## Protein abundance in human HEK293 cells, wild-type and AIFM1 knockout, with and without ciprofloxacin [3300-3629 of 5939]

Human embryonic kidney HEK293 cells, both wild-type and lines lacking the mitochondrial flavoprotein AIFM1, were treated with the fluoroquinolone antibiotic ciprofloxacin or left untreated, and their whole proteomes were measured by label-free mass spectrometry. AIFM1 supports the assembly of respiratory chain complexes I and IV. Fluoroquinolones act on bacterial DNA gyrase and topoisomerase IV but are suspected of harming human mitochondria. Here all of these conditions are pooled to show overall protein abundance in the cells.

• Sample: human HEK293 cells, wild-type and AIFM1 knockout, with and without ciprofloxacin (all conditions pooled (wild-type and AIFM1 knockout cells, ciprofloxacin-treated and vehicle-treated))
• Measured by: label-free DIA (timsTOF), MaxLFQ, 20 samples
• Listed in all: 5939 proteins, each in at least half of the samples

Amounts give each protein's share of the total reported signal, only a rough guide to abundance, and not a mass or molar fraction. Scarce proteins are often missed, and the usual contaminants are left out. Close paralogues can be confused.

| rank | gene | name | share (ppm) | detected in |
| --- | --- | --- | --- | --- |
| 3300 | MPZL1 | Myelin protein zero-like protein 1 | 42 | 20/20 |
| 3301 | NCAPH2 | Condensin-2 complex subunit H2 | 42 | 20/20 |
| 3302 | AIP | AH receptor-interacting protein | 42 | 20/20 |
| 3303 | HERC5 | E3 ISG15--protein ligase HERC5 | 42 | 20/20 |
| 3304 | MIOS | GATOR2 complex protein MIOS | 42 | 20/20 |
| 3305 | MARK1 | Serine/threonine-protein kinase MARK1 | 42 | 20/20 |
| 3306 | AURKB | Aurora kinase B | 42 | 20/20 |
| 3307 | CHRAC1 | Chromatin accessibility complex protein 1 | 42 | 20/20 |
| 3308 | SURF6 | Surfeit locus protein 6 | 42 | 17/20 |
| 3309 | FBXO3 | F-box only protein 3 | 42 | 20/20 |
| 3310 | NOSIP | Nitric oxide synthase-interacting protein | 42 | 20/20 |
| 3311 | HDAC3 | Histone deacetylase 3 | 42 | 20/20 |
| 3312 | RNF123 | E3 ubiquitin-protein ligase RNF123 | 42 | 20/20 |
| 3313 | FUCA1 | Tissue alpha-L-fucosidase | 42 | 20/20 |
| 3314 | YES1 | Tyrosine-protein kinase Yes | 42 | 20/20 |
| 3315 | HMCES | Abasic site processing protein HMCES | 42 | 20/20 |
| 3316 | ACSS2 | Acetyl-coenzyme A synthetase, cytoplasmic | 42 | 20/20 |
| 3317 | CORO1A | Coronin-1A | 42 | 20/20 |
| 3318 | USP4 | Ubiquitin carboxyl-terminal hydrolase 4 | 42 | 20/20 |
| 3319 | MAP2K7 | Dual specificity mitogen-activated protein kinase kinase 7 | 42 | 20/20 |
| 3320 | TAOK2 | Serine/threonine-protein kinase TAO2 | 42 | 20/20 |
| 3321 | SV2A | Synaptic vesicle glycoprotein 2A | 42 | 20/20 |
| 3322 | MCC | Colorectal mutant cancer protein | 42 | 20/20 |
| 3323 | MAP7D1 | MAP7 domain-containing protein 1 | 42 | 20/20 |
| 3324 | TRIP11 | Thyroid receptor-interacting protein 11 | 42 | 20/20 |
| 3325 | ZW10 | Centromere/kinetochore protein zw10 homolog | 42 | 20/20 |
| 3326 | NACC1 | Nucleus accumbens-associated protein 1 | 42 | 20/20 |
| 3327 | CADM1 | Cell adhesion molecule 1 | 42 | 20/20 |
| 3328 | MMTAG2 | Multiple myeloma tumor-associated protein 2 | 42 | 20/20 |
| 3329 | ACAP2 | Arf-GAP with coiled-coil, ANK repeat and PH domain-containing protein 2 | 42 | 20/20 |
| 3330 | NDUFA11 | NADH dehydrogenase [ubiquinone] 1 alpha subcomplex subunit 11 | 42 | 20/20 |
| 3331 | SCRN2 | Secernin-2 | 42 | 19/20 |
| 3332 | SMC6 | Structural maintenance of chromosomes protein 6 | 42 | 20/20 |
| 3333 | SRR | Serine racemase | 42 | 20/20 |
| 3334 | SELENOF | Selenoprotein F | 42 | 20/20 |
| 3335 | ETHE1 | Persulfide dioxygenase ETHE1, mitochondrial | 42 | 20/20 |
| 3336 | MEX3C | RNA-binding E3 ubiquitin-protein ligase MEX3C | 42 | 20/20 |
| 3337 | VAPB | Vesicle-associated membrane protein-associated protein B/C | 42 | 20/20 |
| 3338 | GSTCD | Glutathione S-transferase C-terminal domain-containing protein | 42 | 20/20 |
| 3339 | EXOSC5 | Exosome complex component RRP46 | 42 | 20/20 |
| 3340 | RRP9 | U3 small nucleolar RNA-interacting protein 2 | 42 | 20/20 |
| 3341 | FIGNL1 | Fidgetin-like protein 1 | 42 | 20/20 |
| 3342 | TMEM126B | Complex I assembly factor TMEM126B, mitochondrial | 42 | 20/20 |
| 3343 | MAP3K7 | Mitogen-activated protein kinase kinase kinase 7 | 42 | 20/20 |
| 3344 | HSPA12A | Heat shock 70 kDa protein 12A | 42 | 20/20 |
| 3345 | PSMD12 | 26S proteasome non-ATPase regulatory subunit 12 | 42 | 20/20 |
| 3346 | GPRASP2 | G-protein coupled receptor-associated sorting protein 2 | 41 | 20/20 |
| 3347 | VPS25 | Vacuolar protein-sorting-associated protein 25 | 41 | 18/20 |
| 3348 | ARRB1 | Beta-arrestin-1 | 41 | 20/20 |
| 3349 | ACSL4 | Long-chain-fatty-acid--CoA ligase 4 | 41 | 20/20 |
| 3350 | BSDC1 | BSD domain-containing protein 1 | 41 | 20/20 |
| 3351 | RBM5 | RNA-binding protein 5 | 41 | 20/20 |
| 3352 | RFC4 | Replication factor C subunit 4 | 41 | 20/20 |
| 3353 | NRP1 | Neuropilin-1 | 41 | 20/20 |
| 3354 | ADGRL2 | Adhesion G protein-coupled receptor L2 | 41 | 20/20 |
| 3355 | PATZ1 | POZ-, AT hook-, and zinc finger-containing protein 1 | 41 | 20/20 |
| 3356 | CPAP | Centrosomal P4.1-associated protein | 41 | 20/20 |
| 3357 | RAB24 | Ras-related protein Rab-24 | 41 | 20/20 |
| 3358 | ZFP1 | Zinc finger protein 1 homolog | 41 | 19/20 |
| 3359 | IKBKG | NF-kappa-B essential modulator | 41 | 20/20 |
| 3360 | SLC30A9 | Proton-coupled zinc antiporter SLC30A9, mitochondrial | 41 | 20/20 |
| 3361 | ARG2 | Arginase-2, mitochondrial | 41 | 20/20 |
| 3362 | ATP5PD | ATP synthase peripheral stalk subunit d, mitochondrial | 41 | 20/20 |
| 3363 | NPTN | Neuroplastin | 41 | 20/20 |
| 3364 | QSER1 | Glutamine and serine-rich protein 1 | 41 | 20/20 |
| 3365 | ARHGAP17 | Rho GTPase-activating protein 17 | 41 | 20/20 |
| 3366 | TFCP2 | Alpha-globin transcription factor CP2 | 41 | 20/20 |
| 3367 | HYPK | Huntingtin-interacting protein K | 41 | 20/20 |
| 3368 | COG5 | Conserved oligomeric Golgi complex subunit 5 | 41 | 20/20 |
| 3369 | TRIM4 | E3 ubiquitin-protein ligase TRIM4 | 41 | 20/20 |
| 3370 | ARMC5 | Armadillo repeat-containing protein 5 | 41 | 20/20 |
| 3371 | ARL2BP | ADP-ribosylation factor-like protein 2-binding protein | 41 | 20/20 |
| 3372 | TIMM22 | Mitochondrial import inner membrane translocase subunit Tim22 | 41 | 20/20 |
| 3373 | DCTPP1 | dCTP pyrophosphatase 1 | 41 | 20/20 |
| 3374 | EVI5L | EVI5-like protein | 41 | 19/20 |
| 3375 | JAGN1 | Protein jagunal homolog 1 | 41 | 20/20 |
| 3376 | CCDC25 | Coiled-coil domain-containing protein 25 | 41 | 20/20 |
| 3377 | PDLIM5 | PDZ and LIM domain protein 5 | 41 | 20/20 |
| 3378 | NENF | Neudesin | 41 | 20/20 |
| 3379 | SATB1 | DNA-binding protein SATB1 | 41 | 20/20 |
| 3380 | ZNF512 | Zinc finger protein 512 | 41 | 20/20 |
| 3381 | G3BP2 | Ras GTPase-activating protein-binding protein 2 | 41 | 20/20 |
| 3382 | RNF213 | E3 ubiquitin-protein ligase RNF213 | 41 | 20/20 |
| 3383 | UTP15 | U3 small nucleolar RNA-associated protein 15 homolog | 41 | 20/20 |
| 3384 | DCAF10 | DDB1- and CUL4-associated factor 10 | 41 | 20/20 |
| 3385 | WDR62 | WD repeat-containing protein 62 | 41 | 20/20 |
| 3386 | ZC3H11A | Zinc finger CCCH domain-containing protein 11A | 41 | 20/20 |
| 3387 | ATF7IP | Activating transcription factor 7-interacting protein 1 | 41 | 20/20 |
| 3388 | TOMM34 | Mitochondrial import receptor subunit TOM34 | 41 | 19/20 |
| 3389 | WDR47 | WD repeat-containing protein 47 | 41 | 20/20 |
| 3390 | UPF2 | Regulator of nonsense transcripts 2 | 41 | 20/20 |
| 3391 | TRNT1 | CCA tRNA nucleotidyltransferase 1, mitochondrial | 41 | 20/20 |
| 3392 | OS9 | Protein OS-9 | 41 | 20/20 |
| 3393 | OTUD7B | OTU domain-containing protein 7B | 41 | 20/20 |
| 3394 | GIGYF1 | GRB10-interacting GYF protein 1 | 41 | 20/20 |
| 3395 | ADPGK | ADP-dependent glucokinase | 41 | 20/20 |
| 3396 | RAD51C | DNA repair protein RAD51 homolog 3 | 41 | 20/20 |
| 3397 | PWP1 | Periodic tryptophan protein 1 homolog | 41 | 20/20 |
| 3398 | KDM5C | Lysine-specific demethylase 5C | 41 | 20/20 |
| 3399 | OGFR | Opioid growth factor receptor | 40 | 20/20 |
| 3400 | CCDC22 | Coiled-coil domain-containing protein 22 | 40 | 20/20 |
| 3401 | MTMR9 | Myotubularin-related protein 9 | 40 | 20/20 |
| 3402 | LSS | Lanosterol synthase | 40 | 20/20 |
| 3403 | CALD1 | Caldesmon | 40 | 20/20 |
| 3404 | RAD23A | UV excision repair protein RAD23 homolog A | 40 | 20/20 |
| 3405 | TRMT5 | tRNA (guanine(37)-N(1))-methyltransferase | 40 | 20/20 |
| 3406 | DAXX | Death domain-associated protein 6 | 40 | 20/20 |
| 3407 | CDK6 | Cyclin-dependent kinase 6 | 40 | 20/20 |
| 3408 | HINT3 | Adenosine 5'-monophosphoramidase HINT3 | 40 | 20/20 |
| 3409 | CDC40 | Pre-mRNA-processing factor 17 | 40 | 20/20 |
| 3410 | LZTR1 | Leucine-zipper-like transcriptional regulator 1 | 40 | 20/20 |
| 3411 | SYNRG | Synergin gamma | 40 | 20/20 |
| 3412 | NDUFS4 | NADH dehydrogenase [ubiquinone] iron-sulfur protein 4, mitochondrial | 40 | 17/20 |
| 3413 | PANK2 | Pantothenate kinase 2, mitochondrial | 40 | 20/20 |
| 3414 | WDR13 | WD repeat-containing protein 13 | 40 | 20/20 |
| 3415 | INPP4A | Inositol polyphosphate-4-phosphatase type I A | 40 | 20/20 |
| 3416 | SMCR8 | Guanine nucleotide exchange protein SMCR8 | 40 | 20/20 |
| 3417 | SMARCE1 | SWI/SNF-related matrix-associated actin-dependent regulator of chromatin subfamily E member 1 | 40 | 20/20 |
| 3418 | PI4KB | Phosphatidylinositol 4-kinase beta | 40 | 20/20 |
| 3419 | TIMM13 | Mitochondrial import inner membrane translocase subunit Tim13 | 40 | 20/20 |
| 3420 | NFU1 | NFU1 iron-sulfur cluster scaffold homolog, mitochondrial | 40 | 20/20 |
| 3421 | FRYL | Protein furry homolog-like | 40 | 20/20 |
| 3422 | WNK2 | Serine/threonine-protein kinase WNK2 | 40 | 20/20 |
| 3423 | RTKN | Rhotekin | 40 | 20/20 |
| 3424 | CSTF2 | Cleavage stimulation factor subunit 2 | 40 | 20/20 |
| 3425 | TRAPPC11 | Trafficking protein particle complex subunit 11 | 40 | 20/20 |
| 3426 | RBBP6 | E3 ubiquitin-protein ligase RBBP6 | 40 | 20/20 |
| 3427 | BBX | HMG box transcription factor BBX | 40 | 20/20 |
| 3428 | ZFYVE1 | Zinc finger FYVE domain-containing protein 1 | 40 | 20/20 |
| 3429 | NSMCE2 | E3 SUMO-protein ligase NSE2 | 40 | 20/20 |
| 3430 | WDR59 | GATOR2 complex protein WDR59 | 40 | 20/20 |
| 3431 | YBX3 | Y-box-binding protein 3 | 40 | 20/20 |
| 3432 | CNOT6L | CCR4-NOT transcription complex subunit 6-like | 40 | 20/20 |
| 3433 | GPX1 | Glutathione peroxidase 1 | 40 | 20/20 |
| 3434 | VARS2 | Valine--tRNA ligase, mitochondrial | 40 | 20/20 |
| 3435 | NT5DC3 | 5'-nucleotidase domain-containing protein 3 | 40 | 20/20 |
| 3436 | AGGF1 | Angiogenic factor with G patch and FHA domains 1 | 40 | 20/20 |
| 3437 | CCDC102A | Coiled-coil domain-containing protein 102A | 40 | 20/20 |
| 3438 | SPG11 | Spatacsin | 40 | 20/20 |
| 3439 | PATL1 | Protein PAT1 homolog 1 | 40 | 20/20 |
| 3440 | PRKCZ | Protein kinase C zeta type | 40 | 20/20 |
| 3441 | SLC38A1 | Sodium-coupled neutral amino acid symporter 1 | 40 | 19/20 |
| 3442 | TBC1D17 | TBC1 domain family member 17 | 40 | 20/20 |
| 3443 | DMXL1 | DmX-like protein 1 | 40 | 20/20 |
| 3444 | ZMYM1 | Zinc finger MYM-type protein 1 | 40 | 20/20 |
| 3445 | USP1 | Ubiquitin carboxyl-terminal hydrolase 1 | 40 | 20/20 |
| 3446 | FBXO9 | F-box only protein 9 | 40 | 20/20 |
| 3447 | NUP153 | Nuclear pore complex protein Nup153 | 40 | 20/20 |
| 3448 | SERINC1 | Serine incorporator 1 | 40 | 20/20 |
| 3449 | TTI1 | TELO2-interacting protein 1 homolog | 40 | 20/20 |
| 3450 | AGO1 | Protein argonaute-1 | 40 | 20/20 |
| 3451 | GUF1 | Translation factor GUF1, mitochondrial | 40 | 20/20 |
| 3452 | PIP4K2A | Phosphatidylinositol 5-phosphate 4-kinase type-2 alpha | 40 | 20/20 |
| 3453 | RAB31 | Ras-related protein Rab-31 | 40 | 20/20 |
| 3454 | WDR4 | tRNA (guanine-N(7)-)-methyltransferase non-catalytic subunit WDR4 | 40 | 20/20 |
| 3455 | SF3B6 | Splicing factor 3B subunit 6 | 40 | 20/20 |
| 3456 | PRPF39 | Pre-mRNA-processing factor 39 | 40 | 20/20 |
| 3457 | EXOC1 | Exocyst complex component 1 | 40 | 20/20 |
| 3458 | RANBP9 | Ran-binding protein 9 | 39 | 20/20 |
| 3459 | GCSH | Glycine cleavage system H protein, mitochondrial | 39 | 20/20 |
| 3460 | SLC25A17 | Peroxisomal membrane protein PMP34 | 39 | 20/20 |
| 3461 | FADS1 | Acyl-CoA (8-3)-desaturase | 39 | 20/20 |
| 3462 | BBS2 | BBSome complex member BBS2 | 39 | 20/20 |
| 3463 | TDRKH | Tudor and KH domain-containing protein | 39 | 20/20 |
| 3464 | NSUN4 | 5-cytosine rRNA methyltransferase NSUN4 | 39 | 20/20 |
| 3465 | BLOC1S3 | Biogenesis of lysosome-related organelles complex 1 subunit 3 | 39 | 20/20 |
| 3466 | BABAM1 | BRISC and BRCA1-A complex member 1 | 39 | 20/20 |
| 3467 | UBAP2 | Ubiquitin-associated protein 2 | 39 | 20/20 |
| 3468 | STXBP3 | Syntaxin-binding protein 3 | 39 | 20/20 |
| 3469 | IFT172 | Intraflagellar transport protein 172 homolog | 39 | 20/20 |
| 3470 | ABCC4 | ATP-binding cassette sub-family C member 4 | 39 | 20/20 |
| 3471 | ARHGAP1 | Rho GTPase-activating protein 1 | 39 | 20/20 |
| 3472 | GLMN | Glomulin | 39 | 20/20 |
| 3473 | ELP5 | Elongator complex protein 5 | 39 | 20/20 |
| 3474 | MTA3 | Metastasis-associated protein MTA3 | 39 | 20/20 |
| 3475 | DDX24 | ATP-dependent RNA helicase DDX24 | 39 | 20/20 |
| 3476 | COIL | Coilin | 39 | 20/20 |
| 3477 | ABCC1 | Multidrug resistance-associated protein 1 | 39 | 20/20 |
| 3478 | GCC1 | GRIP and coiled-coil domain-containing protein 1 | 39 | 20/20 |
| 3479 | SELENOO | Protein adenylyltransferase SelO, mitochondrial | 39 | 20/20 |
| 3480 | GATAD2A | Transcriptional repressor p66-alpha | 39 | 20/20 |
| 3481 | SUN2 | SUN domain-containing protein 2 | 39 | 20/20 |
| 3482 | PTPA | Serine/threonine-protein phosphatase 2A activator | 39 | 20/20 |
| 3483 | MKLN1 | Muskelin | 39 | 20/20 |
| 3484 | FDFT1 | Squalene synthase | 39 | 20/20 |
| 3485 | POGLUT2 | Protein O-glucosyltransferase 2 | 39 | 20/20 |
| 3486 | GPATCH11 | G patch domain-containing protein 11 | 39 | 20/20 |
| 3487 | RNF220 | E3 ubiquitin-protein ligase RNF220 | 39 | 20/20 |
| 3488 | SMG9 | Nonsense-mediated mRNA decay factor SMG9 | 39 | 20/20 |
| 3489 | MRM3 | rRNA methyltransferase 3, mitochondrial | 39 | 20/20 |
| 3490 | ERCC8 | DNA excision repair protein ERCC-8 | 39 | 20/20 |
| 3491 | RLIG1 | RNA ligase 1 | 39 | 20/20 |
| 3492 | PASK | PAS domain-containing serine/threonine-protein kinase | 39 | 20/20 |
| 3493 | CEP44 | Centrosomal protein of 44 kDa | 39 | 20/20 |
| 3494 | EHMT1 | Histone-lysine N-methyltransferase EHMT1 | 39 | 20/20 |
| 3495 | COQ8B | Atypical kinase COQ8B, mitochondrial | 39 | 20/20 |
| 3496 | HARS2 | Histidine--tRNA ligase, mitochondrial | 38 | 20/20 |
| 3497 | DHPS | Deoxyhypusine synthase | 38 | 20/20 |
| 3498 | HTATIP2 | Protein HTATIP2 | 38 | 20/20 |
| 3499 | DDB2 | DNA damage-binding protein 2 | 38 | 20/20 |
| 3500 | ASAP1 | Arf-GAP with SH3 domain, ANK repeat and PH domain-containing protein 1 | 38 | 20/20 |
| 3501 | ANKRD27 | Ankyrin repeat domain-containing protein 27 | 38 | 20/20 |
| 3502 | CDK5RAP1 | Mitochondrial tRNA methylthiotransferase CDK5RAP1 | 38 | 20/20 |
| 3503 | IQGAP2 | Ras GTPase-activating-like protein IQGAP2 | 38 | 20/20 |
| 3504 | SYNJ1 | Synaptojanin-1 | 38 | 20/20 |
| 3505 | BRMS1L | Breast cancer metastasis-suppressor 1-like protein | 38 | 20/20 |
| 3506 | IFT122 | Intraflagellar transport protein 122 homolog | 38 | 20/20 |
| 3507 | GOLIM4 | Golgi integral membrane protein 4 | 38 | 20/20 |
| 3508 | UAP1L1 | UDP-N-acetylhexosamine pyrophosphorylase-like protein 1 | 38 | 20/20 |
| 3509 | MOB1B/MOB1A | MOB kinase activator 1B | 38 | 20/20 |
| 3510 | HSF1 | Heat shock factor protein 1 | 38 | 20/20 |
| 3511 | BPTF | Nucleosome-remodeling factor subunit BPTF | 38 | 20/20 |
| 3512 | UQCC3 | Ubiquinol-cytochrome-c reductase complex assembly factor 3 | 38 | 20/20 |
| 3513 | HGS | Hepatocyte growth factor-regulated tyrosine kinase substrate | 38 | 20/20 |
| 3514 | PARP2 | Poly [ADP-ribose] polymerase 2 | 38 | 20/20 |
| 3515 | NDUFV1 | NADH dehydrogenase [ubiquinone] flavoprotein 1, mitochondrial | 38 | 20/20 |
| 3516 | AAK1 | AP2-associated protein kinase 1 | 38 | 20/20 |
| 3517 | PRR14L | Protein PRR14L | 38 | 20/20 |
| 3518 | ITGA2 | Integrin alpha-2 | 38 | 20/20 |
| 3519 | EXT1 | Exostosin-1 | 38 | 20/20 |
| 3520 | LMBRD2 | G-protein coupled receptor-associated protein LMBRD2 | 38 | 20/20 |
| 3521 | EXOC3 | Exocyst complex component 3 | 38 | 20/20 |
| 3522 | ATG13 | Autophagy-related protein 13 | 38 | 20/20 |
| 3523 | TMEM209 | Transmembrane protein 209 | 38 | 20/20 |
| 3524 | NEDD8 | Ubiquitin-like protein NEDD8 | 38 | 20/20 |
| 3525 | PSMD11 | 26S proteasome non-ATPase regulatory subunit 11 | 38 | 20/20 |
| 3526 | GSTZ1 | Maleylacetoacetate isomerase | 38 | 20/20 |
| 3527 | EXO1 | Exonuclease 1 | 38 | 20/20 |
| 3528 | RWDD1 | RWD domain-containing protein 1 | 38 | 20/20 |
| 3529 | MTMR3 | Phosphatidylinositol-3,5-bisphosphate 3-phosphatase MTMR3 | 38 | 20/20 |
| 3530 | EXOC6B | Exocyst complex component 6B | 38 | 20/20 |
| 3531 | RBM28 | RNA-binding protein 28 | 38 | 20/20 |
| 3532 | LEMD3 | Inner nuclear membrane protein Man1 | 38 | 20/20 |
| 3533 | NAV1 | Neuron navigator 1 | 38 | 20/20 |
| 3534 | METTL1 | tRNA (guanine-N(7)-)-methyltransferase | 38 | 20/20 |
| 3535 | RECQL5 | ATP-dependent DNA helicase Q5 | 38 | 20/20 |
| 3536 | STK38 | Serine/threonine-protein kinase 38 | 38 | 20/20 |
| 3537 | DDX49 | Probable ATP-dependent RNA helicase DDX49 | 38 | 20/20 |
| 3538 | USP16 | Ubiquitin carboxyl-terminal hydrolase 16 | 38 | 20/20 |
| 3539 | MPG | DNA-3-methyladenine glycosylase | 38 | 20/20 |
| 3540 | FAHD1 | Oxaloacetate tautomerase FAHD1, mitochondrial | 38 | 20/20 |
| 3541 | RNASEL | 2-5A-dependent ribonuclease | 38 | 20/20 |
| 3542 | PDRG1 | p53 and DNA damage-regulated protein 1 | 37 | 20/20 |
| 3543 | MALSU1 | Mitochondrial assembly of ribosomal large subunit protein 1 | 37 | 20/20 |
| 3544 | CDS2 | Phosphatidate cytidylyltransferase 2 | 37 | 20/20 |
| 3545 | CNOT7 | CCR4-NOT transcription complex subunit 7 | 37 | 20/20 |
| 3546 | TFB1M | Dimethyladenosine transferase 1, mitochondrial | 37 | 19/20 |
| 3547 | DIS3L2 | DIS3-like exonuclease 2 | 37 | 20/20 |
| 3548 | PLXNA1 | Plexin-A1 | 37 | 20/20 |
| 3549 | NLRX1 | NLR family member X1 | 37 | 20/20 |
| 3550 | NPHP3 | Nephrocystin-3 | 37 | 20/20 |
| 3551 | XYLB | Xylulose kinase | 37 | 20/20 |
| 3552 | CANT1 | Soluble calcium-activated nucleotidase 1 | 37 | 20/20 |
| 3553 | BAIAP2L1 | BAR/IMD domain-containing adapter protein 2-like 1 | 37 | 20/20 |
| 3554 | NSUN5 | 28S rRNA (cytosine-C(5))-methyltransferase | 37 | 20/20 |
| 3555 | NAA20 | N-alpha-acetyltransferase 20 | 37 | 20/20 |
| 3556 | SQLE | Squalene monooxygenase | 37 | 20/20 |
| 3557 | DOCK6 | Dedicator of cytokinesis protein 6 | 37 | 20/20 |
| 3558 | EFHD2 | EF-hand domain-containing protein D2 | 37 | 20/20 |
| 3559 | CASP6 | Caspase-6 | 37 | 20/20 |
| 3560 | NRDE2 | Nuclear exosome regulator NRDE2 | 37 | 20/20 |
| 3561 | CRNKL1 | Crooked neck-like protein 1 | 37 | 20/20 |
| 3562 | DOCK4 | Dedicator of cytokinesis protein 4 | 37 | 20/20 |
| 3563 | LPCAT2 | Lysophosphatidylcholine acyltransferase 2 | 37 | 20/20 |
| 3564 | PPP4R1 | Serine/threonine-protein phosphatase 4 regulatory subunit 1 | 37 | 20/20 |
| 3565 | MAN1B1 | Endoplasmic reticulum mannosyl-oligosaccharide 1,2-alpha-mannosidase | 37 | 20/20 |
| 3566 | MMACHC | Cyanocobalamin reductase / alkylcobalamin dealkylase | 37 | 20/20 |
| 3567 | FAM193A | Protein FAM193A | 37 | 20/20 |
| 3568 | PPP4R3B | Serine/threonine-protein phosphatase 4 regulatory subunit 3B | 37 | 20/20 |
| 3569 | TBP | TATA-box-binding protein | 37 | 20/20 |
| 3570 | LYAR | Cell growth-regulating nucleolar protein | 37 | 20/20 |
| 3571 | ANK2 | Ankyrin-2 | 37 | 20/20 |
| 3572 | POLG | DNA polymerase subunit gamma-1 | 37 | 20/20 |
| 3573 | MYO18A | Unconventional myosin-XVIIIa | 37 | 20/20 |
| 3574 | VPS4B | Vacuolar protein sorting-associated protein 4B | 37 | 20/20 |
| 3575 | TST | Thiosulfate sulfurtransferase | 37 | 20/20 |
| 3576 | LIPA | Lysosomal acid lipase/cholesteryl ester hydrolase | 37 | 20/20 |
| 3577 | PSMD6 | 26S proteasome non-ATPase regulatory subunit 6 | 37 | 20/20 |
| 3578 | FRA10AC1 | Protein FRA10AC1 | 37 | 20/20 |
| 3579 | MTHFSD | Methenyltetrahydrofolate synthase domain-containing protein | 37 | 19/20 |
| 3580 | UFSP2 | Ufm1-specific protease 2 | 37 | 20/20 |
| 3581 | IPO13 | Importin-13 | 37 | 20/20 |
| 3582 | TSEN15 | tRNA-splicing endonuclease subunit Sen15 | 37 | 20/20 |
| 3583 | NUMB | Protein numb homolog | 37 | 20/20 |
| 3584 | SLC35B1 | Solute carrier family 35 member B1 | 37 | 20/20 |
| 3585 | LRCH3 | DISP complex protein LRCH3 | 37 | 20/20 |
| 3586 | WDR24 | GATOR2 complex protein WDR24 | 37 | 20/20 |
| 3587 | PVR | Poliovirus receptor | 37 | 20/20 |
| 3588 | DYNC1LI2 | Cytoplasmic dynein 1 light intermediate chain 2 | 37 | 20/20 |
| 3589 | NUB1 | NEDD8 ultimate buster 1 | 37 | 20/20 |
| 3590 | POU2F1 | POU domain, class 2, transcription factor 1 | 37 | 20/20 |
| 3591 | SMG5 | Nonsense-mediated mRNA decay factor SMG5 | 37 | 20/20 |
| 3592 | TOPBP1 | DNA topoisomerase 2-binding protein 1 | 37 | 20/20 |
| 3593 | NBEA | Neurobeachin | 37 | 20/20 |
| 3594 | FKBP9 | Peptidyl-prolyl cis-trans isomerase FKBP9 | 37 | 20/20 |
| 3595 | FLVCR1 | Choline/ethanolamine transporter FLVCR1 | 37 | 20/20 |
| 3596 | HOMEZ | Homeobox and leucine zipper protein Homez | 37 | 20/20 |
| 3597 | PLA2G4A | Cytosolic phospholipase A2 | 36 | 20/20 |
| 3598 | QKI | KH domain-containing RNA-binding protein QKI | 36 | 20/20 |
| 3599 | AIDA | Axin interactor, dorsalization-associated protein | 36 | 20/20 |
| 3600 | KYAT1 | Kynurenine--oxoglutarate transaminase 1 | 36 | 20/20 |
| 3601 | LRATD2 | Protein LRATD2 | 36 | 20/20 |
| 3602 | TRAM1 | Translocating chain-associated membrane protein 1 | 36 | 20/20 |
| 3603 | ERICH1 | Glutamate-rich protein 1 | 36 | 19/20 |
| 3604 | CDC6 | Cell division control protein 6 homolog | 36 | 20/20 |
| 3605 | PARS2 | Probable proline--tRNA ligase, mitochondrial | 36 | 20/20 |
| 3606 | SEC24D | Protein transport protein Sec24D | 36 | 20/20 |
| 3607 | TBC1D24 | TBC1 domain family member 24 | 36 | 20/20 |
| 3608 | PEX14 | Peroxisomal membrane protein PEX14 | 36 | 20/20 |
| 3609 | MACO1 | Macoilin | 36 | 20/20 |
| 3610 | POLR3C | DNA-directed RNA polymerase III subunit RPC3 | 36 | 20/20 |
| 3611 | PACC1 | Proton-activated chloride channel | 36 | 20/20 |
| 3612 | SEL1L | Protein sel-1 homolog 1 | 36 | 20/20 |
| 3613 | YRDC | Threonylcarbamoyl-AMP synthase | 36 | 20/20 |
| 3614 | HCCS | Holocytochrome c-type synthase | 36 | 20/20 |
| 3615 | TTC5 | Tetratricopeptide repeat protein 5 | 36 | 20/20 |
| 3616 | BRIP1 | Fanconi anemia group J protein | 36 | 20/20 |
| 3617 | ESPL1 | Separin | 36 | 20/20 |
| 3618 | SMAD5 | Mothers against decapentaplegic homolog 5 | 36 | 20/20 |
| 3619 | OTUD6B | Deubiquitinase OTUD6B | 36 | 20/20 |
| 3620 | NADSYN1 | Glutamine-dependent NAD(+) synthetase | 36 | 20/20 |
| 3621 | DNAJC16 | DnaJ homolog subfamily C member 16 | 36 | 20/20 |
| 3622 | DHTKD1 | 2-oxoadipate dehydrogenase complex component E1 | 36 | 20/20 |
| 3623 | MARCHF7 | E3 ubiquitin-protein ligase MARCHF7 | 36 | 20/20 |
| 3624 | ASCC2 | Activating signal cointegrator 1 complex subunit 2 | 36 | 20/20 |
| 3625 | STK3 | Serine/threonine-protein kinase 3 | 36 | 20/20 |
| 3626 | JPH1 | Junctophilin-1 | 36 | 20/20 |
| 3627 | EHBP1 | EH domain-binding protein 1 | 36 | 20/20 |
| 3628 | UBP1 | Upstream-binding protein 1 | 36 | 20/20 |
| 3629 | TUT7 | Terminal uridylyltransferase 7 | 36 | 20/20 |